# P0616D06.101, 60S ribosomal protein L27a, Oryza sativa

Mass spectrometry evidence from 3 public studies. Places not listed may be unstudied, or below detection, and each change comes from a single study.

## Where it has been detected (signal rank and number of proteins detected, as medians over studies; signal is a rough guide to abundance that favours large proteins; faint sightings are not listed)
- leaf — #1200 of 7700 (2 studies, 900 to 1500)
- seed — #1100 of 6000 (1 study)
- seedling — #1000 of 4200 (1 study)